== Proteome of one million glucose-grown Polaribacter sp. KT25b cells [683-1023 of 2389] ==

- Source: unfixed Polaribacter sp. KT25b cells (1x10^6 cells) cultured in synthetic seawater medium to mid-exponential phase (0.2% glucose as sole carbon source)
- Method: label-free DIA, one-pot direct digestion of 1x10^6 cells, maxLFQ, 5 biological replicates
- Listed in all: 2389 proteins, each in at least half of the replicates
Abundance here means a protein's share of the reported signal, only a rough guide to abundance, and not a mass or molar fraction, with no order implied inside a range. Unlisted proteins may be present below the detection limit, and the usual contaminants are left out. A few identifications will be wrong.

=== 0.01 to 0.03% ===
A0A1H1KSV4 (Uncharacterized protein); A0A1H1KUG0 (Arylsulfatase A); A0A1H1KUM8 (Acetyltransferase (GNAT) family protein); A0A1H1KUX3 (Por secretion system C-terminal sorting domain-containing protein); A0A1H1KVM2 (Thymidine kinase); A0A1H1KVQ7 (Dihydroxy-acid dehydratase); A0A1H1KVW4 (Cobalt-zinc-cadmium resistance protein CzcA); A0A1H1KVZ0 (FAD:protein FMN transferase); A0A1H1KVZ8 (Uncharacterized protein); A0A1H1KW54 (ATP-dependent RNA helicase RhlE); A0A1H1KW55 (Large-conductance mechanosensitive channel); A0A1H1KWD8 (GSCFA family protein); A0A1H1KWF1 (Arsenate reductase); A0A1H1KXH7 (Cellulose synthase (UDP-forming)).
A0A1H1KXH9 (Uncharacterized protein); A0A1H1KXK1 (Site-specific DNA-methyltransferase (adenine-specific)); A0A1H1KYF8 (Protein involved in gliding motility GldB); A0A1H1KYI6 (Ribosome-recycling factor); A0A1H1KYN9 (Protein involved in gliding motility GldC); A0A1H1KYR6 (Probable protein-translocating porin PorT); A0A1H1KYS6 (Glycosyl hydrolase family 26); A0A1H1KZ05 (Long-chain fatty acid transport protein); A0A1H1KZR4 (Carbonic anhydrase or acetyltransferase, isoleucine patch superfamily); A0A1H1KZT0 (RNA polymerase, sigma 54 subunit, RpoN/SigL); A0A1H1L073 (Arginase family enzyme); A0A1H1L0D8 (MscS family membrane protein); A0A1H1L152; A0A1H1L204 (Prephenate dehydratase).
A0A1H1L299 (Prephenate dehydrogenase); A0A1H1L2H6 (DUF3857 domain-containing protein); A0A1H1L2K1 (Aminotransferase); A0A1H1L4A4 (Metallo-peptidase family M12B Reprolysin-like); A0A1H1L599 (DNA polymerase III subunit alpha); A0A1H1L6B2 (GLPGLI family protein); A0A1H1L9I6 (Alginate lyase); A0A1H1LA50 (Uncharacterized protein); A0A1H1LA58 (Concentrative nucleoside transporter, CNT family); A0A1H1LAH0 (Dihydrofolate reductase); A0A1H1LBK6 (Thymidylate synthase); A0A1H1LBN1; A0A1H1LC35 (Glycerophosphoryl diester phosphodiesterase); A0A1H1LCP3 (Tryptophan synthase alpha chain).
A0A1H1LCQ6 (Kynurenine formamidase); A0A1H1LCW8 (Indole-3-glycerol-phosphate synthase); A0A1H1LD27 (TonB dependent receptor); A0A1H1LE00 (DUF4136 domain-containing protein); A0A1H1LEU8 (UDP-N-acetylmuramate: L-alanyl-gamma-D-glutamyl-meso-diaminopimelate ligase); A0A1H1LF27 (Uncharacterized protein); A0A1H1LF84 (Peptidase family M28); A0A1H1LF87 (Trk system potassium uptake protein TrkA); A0A1H1LFY4 (Por secretion system C-terminal sorting domain-containing protein); A0A1H1LG41 (Doubled CXXCH domain-containing protein); A0A1H1LHQ3 (Translation initiation factor IF-1); A0A1H1LIA7 (N-Dimethylarginine dimethylaminohydrolase); A0A1H1LJ01 (Uncharacterized protein); A0A1H1LJE5 (Starch phosphorylase).
A0A1H1LKY8 (Kynurenine 3-monooxygenase); A0A1H1LLF6 (Uncharacterized protein); A0A1H1LLK7 (Transcriptional regulator, AraC family); A0A1H1LM59 (UPF0246 protein SAMN05216503_0771); A0A1H1LN47 (D-alanine--D-alanine ligase); A0A1H1LNG1 (Uncharacterized protein); A0A1H1LPE0 (Pseudouridine synthase); A0A1H1LPG1 (Sulfate permease, SulP family); A0A1H1LR12 (Uncharacterized protein); A0A1H1LR67 (Mannosylfructose-phosphate synthase); A0A1H1LR84 (Outer membrane receptor for ferrienterochelin and colicins); A0A1H1LRN9 (Uncharacterized protein); A0A1H1LRP9 (ATP-dependent RNA helicase RhlE); A0A1H1LRX1 (YceI-like domain-containing protein).
A0A1H1LU94 (Delta-aminolevulinic acid dehydratase); A0A1H1LUI6 (Uroporphyrinogen decarboxylase); A0A1H1LUJ6 (Recombination protein RecR); A0A1H1LUP4 (Ferrochelatase); A0A1H1LUQ6 (Tetratricopeptide repeat-containing protein); A0A1H1LV06 (ABC-2 type transport system permease protein); A0A1H1LVD3 (Uncharacterized conserved protein, LabA/DUF88 family); A0A1H1LVL0 (Thioredoxin-like); A0A1H1LZZ9 (Chromosomal replication initiator protein DnaA); A0A1H1M2F2 (Uncharacterized domain 1-containing protein); A0A1H1M347 (Peptide deformylase); A0A1H1M463 (ATP-binding cassette, subfamily B, MsbA); A0A1H1M464 (Pyruvate carboxylase); A0A1H1M4W6 (Formyltetrahydrofolate deformylase).
A0A1H1M567 (50S ribosomal protein L33); A0A1H1M6A4 (Uncharacterized protein); A0A1H1M6I2 (Small GTP-binding protein domain-containing protein); A0A1H1M6K8 (Phospholipase/carboxylesterase); A0A1H1M6W2 (Dihydroorotase); A0A1H1M6Z9 (Two-component system, chemotaxis family, CheB/CheR fusion protein); A0A1H1M9H8 (Carb-bd_dom_fam9 domain-containing protein); A0A1H1M9W7 (Por secretion system C-terminal sorting domain-containing protein); A0A1H1MAI8 (Cysteine--tRNA ligase); A0A1H1MBQ2 (Peptidase family M1); A0A1H1MC67 (DNA mismatch repair protein MutL); A0A1H1MCY3 (Peptidylprolyl isomerase); A0A1H1MDG0 (1-acyl-sn-glycerol-3-phosphate acyltransferase); A0A1H1MES3 (GTP cyclohydrolase 1).
A0A1H1MF40 (Quinolinate phosphoribosyltransferase [decarboxylating]); A0A1H1MFV0 (DinB superfamily protein); A0A1H1MHU6 (Acetylglutamate kinase); A0A1H1MI38 (Pyrroline-5-carboxylate reductase); A0A1H1MKC6 (S1/P1 Nuclease); A0A1H1MKT1 (Glycosyl hydrolases family 2, TIM barrel domain); A0A1H1MLQ0 (DUF4369 domain-containing protein); A0A1H1MP27 (Transglycosylase SLT domain-containing protein); A0A1H1MQ95 (LysR family transcriptional regulator, hydrogen peroxide-inducible genes activator); A0A1H1MQF2 (3-hydroxybutyryl-CoA dehydrogenase); A0A1H1MQN1 (DNA segregation ATPase FtsK/SpoIIIE, S-DNA-T family); A0A1H1MRD1 (3-deoxy-D-manno-octulosonate 8-phosphate phosphatase (KDO 8-P phosphatase)); A0A1H1MS26 (Excinuclease ABC subunit A); A0A1H1MU36 (Metalloenzyme superfamily protein).
A0A1H1MV38 (Protein SCO1/2); A0A1H1MVP5 (Regulator of cell morphogenesis and NO signaling); A0A1H1MXE7 (Na+/H+-dicarboxylate symporter); A0A1H1MXM6 (Transketolase); A0A1H1MXR7 (Putative ABC transport system ATP-binding protein); A0A1H1MXV2 (Putative ABC transport system permease protein); A0A1H1MYW8 (Replicative DNA helicase); A0A1H1MZ35 (Outer membrane receptor proteins, mostly Fe transport); A0A1H1MZD6 (3-dehydroquinate synthase); A0A1H1MZL3 (L-proline dehydrogenase); A0A1H1N299 (1-(5-phosphoribosyl)-5-[(5-phosphoribosylamino)methylideneamino] imidazole-4-carboxamide isomerase); A0A1H1N477 (Methylmalonyl-CoA mutase metallochaperone MeaB); A0A1H1NAL9 (cAMP-binding domain of CRP or a regulatory subunit of cAMP-dependent protein kinases); A0A1H1NAU7 (Peroxiredoxin).
A0A1H1NBN4 (Mannitol 2-dehydrogenase); A0A1H1NC70 (Uncharacterized protein); A0A1H1NC89 (Fructokinase); A0A1H1NCG8 (Nitroreductase / dihydropteridine reductase); A0A1H1NFM3 (PKS_ER domain-containing protein); A0A1H1NGJ4 (Aminopeptidase N); A0A1H1NGR4 (Peroxiredoxin); A0A1H1NKA1 (NADP-dependent alcohol dehydrogenase); A0A1H1NLI3 (Oligopeptidase B); A0A1H1NLM5 (Uncharacterized protein involved in outer membrane biogenesis); A0A1H1NLP5 (Uncharacterized protein); A0A1H1NLQ9 (Ornithine--oxo-acid aminotransferase); A0A1H1NM96 (23S rRNA m(5)U-1939 methyltransferase); A0A1H1NMP1 (Uncharacterized protein).
A0A1H1NNL3 (Chaperone protein DnaJ); A0A1H1NP22 (DNA helicase); A0A1H1NP47 (Uncharacterized protein); A0A1H1NPK4 (UDP-N-acetylglucosamine 1-carboxyvinyltransferase); A0A1H1NPK6 (Adenosylcobinamide kinase); A0A1H1NQ53 (GMP reductase); A0A1H1NQK7 (DNA topoisomerase (ATP-hydrolyzing)); A0A1H1NQS4 (DNA topoisomerase (ATP-hydrolyzing)); A0A1H1NR94 (Por secretion system C-terminal sorting domain-containing protein); A0A1H1NS14 (Iron complex transport system substrate-binding protein); A0A1H1NSE5 (Uncharacterized protein); A0A1H1NTD5 (Long-chain acyl-CoA synthetase); A0A1H1NTP2 (4Fe-4S dicluster domain-containing protein); A0A1H1NU73 (DUF3857 domain-containing protein).
A0A1H1NUY4 (Uncharacterized protein); A0A1H1NW64 (tRNA modification GTPase MnmE); A0A1H1NWR7 (6-phosphofructokinase 1); A0A1H1NXY6 (SsrA-binding protein); A0A1H1NYZ9 (Uncharacterized protein); A0A1H1NZL1 (UDP-3-O-acylglucosamine N-acyltransferase); A0A1H1NZS3 (Response regulator receiver domain-containing protein); A0A1H1P0Y3 (Two component transcriptional regulator, LytTR family); A0A1H1P243 (Alanine dehydrogenase); A0A1H1P3G4 (Putative N6-adenine-specific DNA methylase); A0A1H1P3N3 (Alkylhydroperoxidase AhpD family core domain-containing protein); A0A1H1P432 (Arabinose-5-phosphate isomerase); A0A1H1P517 (Uncharacterized protein); A0A1H1P5G7 (MFS transporter, ACS family, hexuronate transporter).
A0A1H1P782 (Cytochrome c oxidase accessory protein FixG); A0A1H1P893 (O-succinylbenzoate synthase); A0A1H1P8C5 (Activator of Hsp90 ATPase homolog 1-like protein); A0A1H1P8I7 (Cysteine-rich domain-containing protein); A0A1H1P936 (N-acetylmuramoyl-L-alanine amidase); A0A1H1P9S9 (Methylglyoxal synthase); A0A1H1PAE3 (Glycosyl-hydrolase 97 C-terminal, oligomerisation); A0A1H1PAL7 (Phospholipid/cholesterol/gamma-HCH transport system substrate-binding protein); A0A1H1PAR7 (Beta-phosphoglucomutase); A0A1H1PAY1 (Glycosidase); A0A1H1PBR4 (Transcriptional regulator, LacI family); A0A1H1PDA2 (Por secretion system C-terminal sorting domain-containing protein); A0A1H1PDW7 (Activator of Hsp90 ATPase homolog 1-like protein); A0A1H1PEE9 (MoxR-like ATPase).
A0A1H1PJY0 (TIGR03899 family protein); A0A1H1PL01 (Mannose-6-phosphate isomerase); A0A1H1PLG3 (Uncharacterized protein); A0A1H1PM77 (Signal transduction histidine kinase); A0A1H1PMG7 (D-citramalate synthase); A0A1H1PML4 (6-phosphofructokinase 2); A0A1H1PP48 (Uncharacterized protein); A0A1H1PPK7 (L-glyceraldehyde 3-phosphate reductase); A0A1H1PPR9 (RNA polymerase sigma-70 factor, ECF subfamily); A0A1H1PQ36 (SSU ribosomal protein S6P modification protein); A0A1H1PR19 (Putative ABC transport system permease protein); A0A1H1PRL8 (Outer membrane protein beta-barrel family protein); A0A1H1PUT1 (Zinc carboxypeptidase); A0A1H1PVT5 (Beta-barrel assembly machine subunit BamD).
A0A1H1PVW9 (Uncharacterized protein); A0A1H1PWK1 (Uncharacterized protein); A0A1H1PWX2 (CBS domain-containing protein); A0A1H1PZB7 (Uncharacterized protein); A0A1H1PZU3 (N-acetylglucosaminyl deacetylase, LmbE family); A0A1H1PZX4 (Uncharacterized protein); A0A1H1Q004 (Uncharacterized protein); A0A1H1Q057 (Gamma-glutamyltranspeptidase / glutathione hydrolase); A0A1H1Q0X5 (TonB-dependent Receptor Plug Domain); A0A1H1Q1E8 (Beta-N-acetylhexosaminidase); A0A1H1Q2E2 (Site-specific DNA-methyltransferase (adenine-specific)); A0A1H1Q342 (Uncharacterized protein); A0A1H1Q923 (Chorismate synthase); A0A1H1Q9B2 (Uncharacterized protein).
A0A1H1QB93 (Excinuclease ABC subunit A); A0A1H1QBJ1 (Cytokinin riboside 5'-monophosphate phosphoribohydrolase); A0A1H1QBK6 (Oxoglutarate dehydrogenase (succinyl-transferring)); A0A1H1QD63 (Membrane protein YfhO); A0A1H1QD90 (AraC-type DNA-binding protein); A0A1H1QDG5 (Uncharacterized protein); A0A1H1QDT7 (Uncharacterized protein); A0A1H1QEL8 (DNA polymerase-3 subunit epsilon); A0A1H1QEW1 (Polyphosphate:nucleotide phosphotransferase, PPK2 family); A0A1H1QFQ5 (ABC-2 type transport system ATP-binding protein); A0A1H1QFU0 (DNA-binding transcriptional response regulator, NtrC family, contains REC, AAA-type ATPase, and a Fis-type DNA-binding domains); A0A1H1QFX5 (Beta-glucosidase); A0A1H1QFZ3 (3-hydroxyacyl-CoA dehydrogenase); A0A1H1QGP6 (Acid phosphatase).
A0A1H1QH10 (Two component regulator propeller); A0A1H1QHM2 (Acyl-CoA dehydrogenase); A0A1H1QQ85 (Uncharacterized protein); A0A1H1QQL4 (Uncharacterized protein); A0A1H1QSF8 (Undecaprenyl-phosphate galactose phosphotransferase/putative colanic acid biosysnthesis UDP-glucose lipid carrier transferase); A0A1H1QT33 (Transferase hexapeptide (Six repeat-containing protein)); A0A1H1QTE3 (Hexapeptide repeat of succinyl-transferase); A0A1H1QTP4 (Coenzyme F420-reducing hydrogenase, beta subunit); A0A1H1QTT8 (Na+-driven multidrug efflux pump); A0A1H1QUQ3 (Glutamate synthase (NADH) small subunit); A0A1H1QVI3 (Putative beta-barrel porin-2, OmpL-like. bbp2); A0A1H1QVW7 (Outer membrane transport energization protein ExbB); A0A1H1QZ18 (Fused isobutyryl-CoA mutase); A0A1H1QZA8 (Carboxymethylenebutenolidase).
A0A1H1R0Q4 ([LSU ribosomal protein L11P]-lysine N-methyltransferase); A0A1H1R1Z6 (Uncharacterized protein); A0A1H1R224 (Uncharacterized membrane protein YphA, DoxX/SURF4 family); A0A1H1R5Q2 (Uncharacterized protein); A0A1H1R5R6 (3-hydroxy-3-methylglutaryl coenzyme A reductase); A0A1H1R6L3 (Thioredoxin-related protein); A0A1H1R6U6 (Acyl-CoA thioester hydrolase); A0A1H1R749 (Lipid-A-disaccharide synthase); A0A1H1R769 (Dipeptidyl aminopeptidase/acylaminoacyl peptidase); A0A1H1R845 (Peroxiredoxin); A0A1H1R9X1 (UDP-N-acetylglucosamine--N-acetylmuramyl-(pentapeptide) pyrophosphoryl-undecaprenol N-acetylglucosamine transferase); A0A1H1RAA1 (Phage Tail Collar Domain); A0A1H1RAK1 (Phospho-N-acetylmuramoyl-pentapeptide-transferase); A0A1H1RCS9 (UDP-N-acetylmuramoyl-L-alanyl-D-glutamate--2,6-diaminopimelate ligase).
A0A1H1RDQ6; A0A1H1RFV6 (Putative membrane protein); A0A1H1RGQ3 (Methylglutaconyl-CoA hydratase); A0A1H1RH71 (Alkylhydroperoxidase/carboxymuconolactone decarboxylase family protein); A0A1H1RIT6 (Dipeptidyl-peptidase); A0A1H1RJ13 (Uncharacterized protein); A0A1H1RKQ3 (Uncharacterized protein); A0A1H1RKY7 (GH3 auxin-responsive promoter); A0A1H1RL52 (3-phosphoshikimate 1-carboxyvinyltransferase); A0A1H1RLM7 (PAS domain S-box-containing protein); A0A1H1RM83 (Pyridoxine 5'-phosphate synthase); A0A1H1RME4 (Isoprenyl transferase); A0A1H1RNP9 (Uncharacterized protein); A0A1H1RNQ5 (WD40-like Beta Propeller Repeat).
A0A1H1RNY6 (PDZ domain-containing protein); A0A1H1RP42 (Ribosome-binding factor A); A0A1H1RPQ4 (F-type H+-transporting ATPase subunit epsilon); A0A1H1RPX3 (2-amino-3-ketobutyrate coenzyme A ligase); A0A1H1RQS1 (Uncharacterized protein); A0A1H1RTI0 (Glucose-1-phosphate thymidylyltransferase); A0A1H1RTN9 (dTDP-glucose 4,6-dehydratase); A0A1H1RU78 (Two-component system, OmpR family, alkaline phosphatase synthesis response regulator PhoP); A0A1H1RW81 (Peroxiredoxin); A0A1H1RWJ5 (Two component transcriptional regulator, LytTR family); A0A1H1RWX1 (Quinolinate synthase A); A0A1H1RY16 (RND family efflux transporter, MFP subunit); A0A1H1RYK4 (Por secretion system C-terminal sorting domain-containing protein); A0A1H1RZB4 (3-oxoacid CoA-transferase subunit B).
A0A1H1RZP0 (Multidrug efflux pump subunit AcrB); A0A1H1S004 (Calcineurin-like phosphoesterase superfamily domain-containing protein); A0A1H1S303 (Histidine kinase-, DNA gyrase B-, and HSP90-like ATPase); A0A1H1S3B2 (N5-carboxyaminoimidazole ribonucleotide synthase); A0A1H1S3V9 (Dihydrolipoyl dehydrogenase); A0A1H1S4P0 (Thiol:disulfide interchange protein DsbD); A0A1H1S6M5 (Quinol:cytochrome c oxidoreductase quinone-binding subunit 2); A0A1H1S6N2 (Quinol:cytochrome c oxidoreductase quinone-binding subunit 1); A0A1H1S6Y4 (Sporulation related domain-containing protein); A0A1H1S7K7 (Cell division protein FtsX); A0A1H1S7Q8 (Ribosome maturation factor RimP); A0A1H1S7W1 (Copper chaperone CopZ); A0A1H1S8J6 (Cytochrome c oxidase subunit 2); A0A1H1SAM1 (Heavy-metal-associated domain-containing protein).
A0A1H1SCH6 (HD domain-containing protein); A0A1H1SCR8 (Transcriptional regulator, AraC family); A0A1H1SDU7 (DnaJ like chaperone protein); A0A1H1SEN3 (tRNA (guanine-N(7)-)-methyltransferase); A0A1H1SEZ5 (Uracil phosphoribosyltransferase); A0A1H1SFF0 (TIGR00255 family protein); A0A1H1SFJ4 (Uncharacterized protein); A0A1H1SGG9 (LruC domain-containing protein); A0A1H1SGK3 (GH3 auxin-responsive promoter); A0A1H1SHR0 (Response regulator receiver domain-containing protein); A0A1H1SHS1 (Response regulator receiver domain-containing protein); A0A1H1SI44 (Glycosyltransferase, catalytic subunit of cellulose synthase and poly-beta-1,6-N-acetylglucosamine synthase); A0A1H1SIK0 (Riboflavin synthase alpha chain); A0A1H1SIL4 (4-hydroxythreonine-4-phosphate dehydrogenase).
A0A1H1SJ24 (2-deoxy-D-ribose 5-phosphate aldolase); A0A1H1SKT4 (Pantothenate synthetase); A0A1H1SKX1 (Aspartate 1-decarboxylase); A0A1H1SLX7 (Outer membrane protein TolC); A0A1H1SLY8 (Uncharacterized protein); A0A1H1SQ72 (NADP-dependent 3-hydroxy acid dehydrogenase YdfG); A0A1H1SS30 (Dolichol-phosphate mannosyltransferase); A0A1H1ST73 (Phenylalanine--tRNA ligase alpha subunit); A0A1H1SUQ2 (Glutamate dehydrogenase); A0A1H1SW84 (Ribose 5-phosphate isomerase B); A0A1H1SW94 (Ribonuclease R); A0A1H1SWD0 (Aldose 1-epimerase); A0A1H1SYV3 (Sec-independent protein translocase protein TatA); A0A1H1T055 (Predicted O-methyltransferase YrrM).
A0A1H1T0W6 (Cysteine desulfurase); A0A1H1T1M2 (Thiamine-monophosphate kinase); A0A1H1T277 (CubicO group peptidase, beta-lactamase class C family); A0A1H1T4G4 (ATP-dependent RNA helicase RhlE); A0A1H1T553 (Peptidyl-tRNA hydrolase); A0A1H1T5X7 (GLPGLI family protein); A0A1H1T6E2 (CBS domain-containing protein); A0A1H1T6U9 (Uncharacterized protein); A0A1H1T862 (Carbonic anhydrase); A0A1H1T8S0 (Tetratricopeptide repeat-containing protein); A0A1H1T992 (N-carbamoyl-L-amino-acid hydrolase/ureidoglycolate amidohydrolase); A0A1H1TAI6 (VWFA domain-containing protein); A0A1H1TAJ7 (Ca-activated chloride channel family protein); A0A1H1TAK6 (Carboxyl-terminal processing protease).
A0A1H1TAX8 (Uncharacterized protein); A0A1H1TB68 (Iron complex outermembrane recepter protein); A0A1H1TBC9 (3-oxoacyl-[acyl-carrier protein] reductase); A0A1H1TCI2 (Putative sigma-54 modulation protein); A0A1H1TEP3 (Uncharacterized protein).